**TLR3 stimulation and the lipidome of wild-type mouse bone marrow-derived macrophages**

Bone marrow-derived macrophages from wild-type C57BL/6J mice were stimulated with a TLR3 ligand for 48 hours and compared with cells that got only a medium change. TLR3 senses double-stranded RNA and signals only through the adaptor TRIF, driving a strong type I interferon response. In this study, however, TRIF-deficient cells given the same ligand still showed about half of this lipid change, so part of it does not depend on TRIF. Lipids were quantified by shotgun lipidomics and normalized to cell number.

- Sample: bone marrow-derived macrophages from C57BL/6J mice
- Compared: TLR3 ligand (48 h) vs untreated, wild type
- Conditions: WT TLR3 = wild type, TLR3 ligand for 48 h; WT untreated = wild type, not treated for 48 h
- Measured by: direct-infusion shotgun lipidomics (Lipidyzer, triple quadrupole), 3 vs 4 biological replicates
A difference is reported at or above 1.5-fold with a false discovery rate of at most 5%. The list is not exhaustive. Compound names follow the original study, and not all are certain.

Of 353 compounds compared, 227 were higher and 24 lower in “WT TLR3” than in “WT untreated”.

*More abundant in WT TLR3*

| Molecule | Factor | Same direction in |
| --- | --- | --- |
| CE 20:1 | 41x | 3/3 |
| CE 22:5 | 32x | 3/3 |
| TG 22:5_34:0 | 27x | 3/3 |
| TG 22:6_36:1 | 27x | 3/3 |
| CE 20:3 | 27x | 3/3 |
| CE 18:0 | 26x | 3/3 |
| CE 18:1 | 25x | 3/3 |
| TG 22:5_36:1 | 25x | 3/3 |
| TG 22:6_34:0 | 24x | 3/3 |
| CE 14:0 | 21x | 3/3 |
| TG 18:0_38:5 | 20x | 3/3 |
| TG 22:5_32:0 | 17x | 3/3 |
| TG 22:5_34:1 | 17x | 3/3 |
| TG 22:6_34:1 | 16x | 3/3 |
| TG 16:0_38:5 | 16x | 3/3 |
| TG 16:0_38:4 | 16x | 3/3 |
| TG 16:0_30:0 | 16x | 3/3 |
| TG 14:0_32:0 | 15x | 3/3 |
| CE 22:6 | 15x | 3/3 |
| TG 18:1_38:5 | 15x | 3/3 |
| TG 18:0_30:0 | 15x | 3/3 |
| TG 18:0_38:4 | 15x | 3/3 |
| TG 18:0_36:3 | 14x | 3/3 |
| TG 20:4_36:1 | 14x | 3/3 |
| TG 16:0_33:0 | 14x | 3/3 |
| TG 14:0_34:0 | 14x | 3/3 |
| TG 20:4_34:0 | 14x | 3/3 |
| TG 18:1_31:0 | 14x | 3/3 |
| TG 18:1_38:4 | 13x | 3/3 |
| TG 18:1_30:0 | 13x | 3/3 |
| TG 18:0_33:1 | 13x | 3/3 |
| TG 18:0_33:0 | 12x | 3/3 |
| TG 16:0_36:3 | 12x | 3/3 |
| TG 16:0_35:0 | 12x | 3/3 |
| TG 16:0_38:3 | 12x | 3/3 |
| TG 20:3_32:0 | 12x | 3/3 |
| TG 18:1_33:0 | 12x | 3/3 |
| TG 14:0_36:1 | 12x | 3/3 |
| TG 16:0_35:1 | 12x | 3/3 |
| TG 18:1_38:3 | 12x | 3/3 |
| TG 18:2_36:1 | 12x | 3/3 |
| TG 20:4_36:0 | 11x | 3/3 |
| TG 18:1_36:3 | 11x | 3/3 |
| TG 18:2_34:0 | 11x | 3/3 |
| TG 16:0_33:1 | 11x | 3/3 |
| TG 20:4_34:1 | 11x | 3/3 |
| TG 16:0_31:0 | 11x | 3/3 |
| TG 18:0_38:3 | 11x | 3/3 |
| TG 20:3_34:1 | 11x | 3/3 |
| TG 16:0_36:7 | 11x | 3/3 |
| TG 14:0_34:1 | 10x | 3/3 |
| CE 16:0 | 10x | 3/3 |
| TG 14:0_36:2 | 10x | 3/3 |
| TG 18:1_35:0 | 10x | 3/3 |
| TG 20:2_34:1 | 9.9x | 3/3 |
| TG 20:2_34:0 | 9.7x | 3/3 |
| TG 20:3_36:1 | 9.7x | 3/3 |
| TG 18:2_34:1 | 9.6x | 3/3 |
| TG 15:0_36:1 | 9.6x | 3/3 |
| TG 16:0_38:1 | 9.6x | 3/3 |
| TG 18:0_35:1 | 9.5x | 3/3 |
| TG 18:1_33:1 | 9.4x | 3/3 |
| TG 16:0_37:2 | 9.4x | 3/3 |
| TG 20:1_32:0 | 9.4x | 3/3 |
| TG 18:0_31:0 | 9.3x | 3/3 |
| TG 20:3_34:0 | 9.1x | 3/3 |
| TG 20:0_34:1 | 8.8x | 3/3 |
| TG 16:0_37:1 | 8.6x | 3/3 |
| TG 16:0_32:0 | 8.6x | 3/3 |
| TG 16:0_36:0 | 8.5x | 3/3 |
| TG 16:0_38:2 | 8.5x | 3/3 |
| TG 18:0_32:0 | 8.3x | 3/3 |
| TG 18:0_38:2 | 8.2x | 3/3 |
| TG 20:1_36:1 | 8.2x | 3/3 |
| TG 16:0_34:0 | 8.2x | 3/3 |
| TG 16:0_35:2 | 8.1x | 3/3 |
| TG 15:0_34:1 | 8.1x | 3/3 |
| TG 17:0_32:0 | 8.1x | 3/3 |
| TG 20:1_34:1 | 7.9x | 3/3 |
| TG 20:1_34:0 | 7.8x | 3/3 |
| TG 20:1_32:1 | 7.8x | 3/3 |
| TG 20:1_36:2 | 7.8x | 3/3 |
| TG 20:2_36:1 | 7.7x | 3/3 |
| TG 16:0_32:1 | 7.6x | 3/3 |
| TG 18:0_34:2 | 7.6x | 3/3 |
| TG 17:0_34:0 | 7.5x | 3/3 |
| TG 18:0_36:0 | 7.4x | 3/3 |
| TG 18:1_35:1 | 7.4x | 3/3 |
| TG 18:0_36:2 | 7.4x | 3/3 |
| TG 18:0_32:1 | 7.4x | 3/3 |
| TG 18:1_38:2 | 7.4x | 3/3 |
| TG 18:0_34:0 | 7.2x | 3/3 |
| CE 16:1 | 7.1x | 3/3 |
| TG 20:2_36:2 | 7x | 3/3 |
| TG 18:0_36:1 | 7x | 3/3 |
| TG 16:0_36:1 | 6.8x | 3/3 |
| TG 18:1_36:1 | 6.8x | 3/3 |
| TG 18:1_32:0 | 6.7x | 3/3 |
| TG 18:1_36:0 | 6.7x | 3/3 |
| TG 16:0_36:2 | 6.7x | 3/3 |
| TG 18:1_32:1 | 6.7x | 3/3 |
| TG 16:0_34:2 | 6.6x | 3/3 |
| TG 16:0_34:1 | 6.5x | 3/3 |
| TG 18:0_34:1 | 6.3x | 3/3 |
| TG 18:1_34:0 | 6.2x | 3/3 |
| CE 18:2 | 6.1x | 3/3 |
| TG 18:1_36:2 | 5.8x | 3/3 |
| TG 17:0_34:1 | 5.7x | 3/3 |
| TG 16:1_32:0 | 5.7x | 3/3 |
| TG 18:1_34:1 | 5.7x | 3/3 |
| TG 18:1_34:2 | 5.6x | 3/3 |
| TG 17:0_36:1 | 5.6x | 3/3 |
| CE 20:4 | 5.6x | 3/3 |
| TG 16:1_36:1 | 5.5x | 3/3 |
| TG 16:1_34:0 | 5.2x | 3/3 |
| TG 17:0_36:2 | 4.9x | 3/3 |
| TG 16:1_32:1 | 4.7x | 3/3 |
| TG 16:1_36:2 | 4.4x | 3/3 |
| TG 16:1_34:1 | 4.3x | 3/3 |
| TG 16:1_36:0 | 4.2x | 3/3 |
| TG 16:1_34:2 | 3.9x | 3/3 |
| TG 16:1_33:1 | 3.9x | 3/3 |
| PC 16:0/22:4 | 3.9x | 3/3 |
| PC 14:0/20:4 | 3.9x | 3/3 |
| TG 17:0_32:1 | 3.7x | 3/3 |
| TG 14:1_34:1 | 3.3x | 3/3 |
| Cer 18:1;O2/24:1 | 3.3x | 3/3 |
| PC 18:0/20:0 | 3.3x | 3/3 |
| PC 18:0/22:4 | 3.2x | 3/3 |
| DG 16:0_18:0 | 3.1x | 3/3 |
| PC 16:0/22:5 | 3.1x | 3/3 |
| Cer 18:1;O2/22:0 | 3x | 3/3 |
| PC 18:0/22:5 | 3x | 3/3 |
| Cer 18:1;O2/24:0 | 3x | 3/3 |
| PC 17:0/20:4 | 2.9x | 3/3 |
| PC 14:0/18:2 | 2.9x | 3/3 |
| PC 14:0/20:1 | 2.9x | 3/3 |
| PC 18:0/22:6 | 2.8x | 3/3 |
| Cer 18:1;O2/18:0 | 2.8x | 3/3 |
| PC 16:0/20:1 | 2.8x | 3/3 |
| Cer 18:0;O2/24:1 | 2.7x | 3/3 |
| Cer 18:1;O2/16:0 | 2.7x | 3/3 |
| PC 16:0/20:4 | 2.6x | 3/3 |
| PC 18:0/20:4 | 2.6x | 3/3 |
| PC 14:0/20:3 | 2.6x | 3/3 |
| PC 18:0/18:2 | 2.6x | 3/3 |
| Cer 18:1;O2/20:0 | 2.5x | 3/3 |
| PC 18:1/22:4 | 2.5x | 3/3 |
| Cer 18:1;O2/22:1 | 2.5x | 3/3 |
| FA 12:0 | 2.5x | 3/3 |
| Cer 18:0;O2/24:0 | 2.4x | 3/3 |
| PE 18:0/22:4 | 2.4x | 3/3 |
| DG 14:0_16:0 | 2.4x | 3/3 |
| PC 20:0/18:1 | 2.4x | 3/3 |
| TG 12:0_34:1 | 2.4x | 3/3 |
| DG 16:0_16:0 | 2.3x | 3/3 |
| TG 16:1_31:0 | 2.3x | 2/2 |
| PE O-18:0/22:6 | 2.3x | 3/3 |
| PC 15:0/18:1 | 2.3x | 3/3 |
| PE 18:0/22:6 | 2.3x | 3/3 |
| TG 14:1_36:1 | 2.3x | 3/3 |
| PC 16:0/14:1 | 2.3x | 3/3 |
| FA 20:0 | 2.3x | 3/3 |
| PE 17:0/22:5 | 2.2x | 3/3 |
| DG 14:0_18:1 | 2.2x | 3/3 |
| PC 17:0/18:1 | 2.2x | 3/3 |
| HexCer with a 24:1 acyl chain | 2.2x | 3/3 |
| PE P-18:0/22:6 | 2.2x | 3/3 |
| PC 16:0/22:6 | 2.2x | 3/3 |
| Hex2Cer 16:0 | 2.2x | 3/3 |
| PC 16:0/18:2 | 2.1x | 3/3 |
| TG 12:0_26:0 | 2.1x | 2/2 |
| FA 15:0 | 2.1x | 3/3 |
| PC 18:1/22:5 | 2.1x | 3/3 |
| TG 12:0_24:0 | 2.1x | 3/3 |
| PC 14:0/18:1 | 2.1x | 3/3 |
| Hex2Cer 24:0 | 2.1x | 3/3 |
| TG 12:0_36:1 | 2.1x | 3/3 |
| TG 18:2_35:2 | 2x | 3/3 |
| FA 14:1 | 2x | 3/3 |
| PE 18:0/15:0 | 2x | 2/2 |
| Cer 18:0;O2/16:0 | 2x | 3/3 |
| PE O-18:0/22:4 | 2x | 3/3 |
| PC 16:0/20:2 | 1.9x | 3/3 |
| PC 16:0/20:5 | 1.9x | 3/3 |
| PC 16:0/20:3 | 1.9x | 3/3 |
| FA 17:0 | 1.9x | 3/3 |
| PC 18:0/18:0 | 1.9x | 3/3 |
| PC 18:0/14:0 | 1.9x | 3/3 |
| DG 18:0_18:1 | 1.9x | 3/3 |
| FA 14:0 | 1.9x | 3/3 |
| PC 18:1/20:4 | 1.9x | 3/3 |
| HexCer 18:1;O2/16:0 | 1.8x | 3/3 |
| PC 18:0/18:1 | 1.8x | 3/3 |
| PE O-18:0/18:2 | 1.8x | 3/3 |
| PC 18:2/20:4 | 1.8x | 3/3 |
| PC 18:0/20:3 | 1.8x | 3/3 |
| PE P-16:0/22:6 | 1.8x | 3/3 |
| DG 18:1_20:1 | 1.8x | 3/3 |
| PC 16:0/18:1 | 1.8x | 3/3 |
| PC 18:1/20:1 | 1.8x | 3/3 |
| PE 18:0/18:2 | 1.8x | 3/3 |
| DG 16:0_18:2 | 1.8x | 2/2 |
| FA 18:4 | 1.7x | 3/3 |
| PC 16:0/18:0 | 1.7x | 3/3 |
| DG 16:0_18:1 | 1.7x | 3/3 |
| PE O-18:0/18:0 | 1.7x | 3/3 |
| PE 18:0/20:1 | 1.7x | 3/3 |
| HexCer with a 24:0 acyl chain | 1.7x | 3/3 |
| PC 18:0/20:1 | 1.7x | 3/3 |
| HexCer with a 22:0 acyl chain | 1.7x | 3/3 |
| PE 18:0/18:0 | 1.6x | 3/3 |
| PC 18:1/22:6 | 1.6x | 3/3 |
| PE P-18:0/22:4 | 1.6x | 3/3 |
| LPE 20:4 | 1.6x | 3/3 |
| FA 24:0 | 1.6x | 3/3 |
| PE O-18:0/20:4 | 1.6x | 3/3 |
| FA 24:1 | 1.6x | 3/3 |
| PE P-18:0/20:4 | 1.6x | 3/3 |
| PE 16:0/22:6 | 1.6x | 3/3 |
| FA 16:0 | 1.6x | 3/3 |
| FA 18:3 | 1.6x | 3/3 |
| PC 18:1/18:2 | 1.5x | 3/3 |
| FA 22:1 | 1.5x | 3/3 |
| SM 18:1;O2/26:0 | 1.5x | 3/3 |
| PC 18:2/18:2 | 1.5x | 3/3 |
| PE 17:0/20:4 | 1.5x | 3/3 |

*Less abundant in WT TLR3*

| Molecule | Factor | Same direction in |
| --- | --- | --- |
| PE P-16:0/16:0 | 3.9x | 3/3 |
| PE P-18:1/16:0 | 3.3x | 3/3 |
| PE P-18:1/16:1 | 3.1x | 3/3 |
| PE P-18:0/16:0 | 2.6x | 3/3 |
| PE 18:1/20:2 | 2.5x | 3/3 |
| PE 18:1/18:1 | 2.4x | 3/3 |
| PE P-16:0/16:1 | 2.4x | 3/3 |
| PE 18:1/16:1 | 2x | 3/3 |
| PE P-18:1/18:1 | 2x | 3/3 |
| LPE 18:1 | 1.9x | 3/3 |
| PE 18:1/18:2 | 1.9x | 3/3 |
| PE P-18:1/20:2 | 1.9x | 3/3 |
| LPE 16:0 | 1.7x | 3/3 |
| PE P-18:1/18:0 | 1.7x | 2/2 |
| PE O-16:0/16:0 | 1.7x | 2/2 |
| PE O-18:0/16:0 | 1.7x | 3/3 |
| PE P-16:0/18:1 | 1.6x | 3/3 |
| PE O-16:0/18:1 | 1.6x | 3/3 |
| PE P-16:0/22:2 | 1.6x | 3/3 |
| PE P-18:0/16:1 | 1.5x | 3/3 |
| PE 16:0/20:2 | 1.5x | 3/3 |
| PE P-16:1/18:1 | 1.5x | 2/2 |
| PE P-18:1/20:1 | 1.5x | 3/3 |
| PC 16:0/16:0 | 1.5x | 3/3 |

Cholesteryl esters rise strongly, some more than 20-fold, together with triacylglycerols carrying polyunsaturated 20:4, 22:5 and 22:6 chains. By contrast, many PE species fall, including several plasmalogens (PE P-16:0/16:0, PE P-18:1/16:0).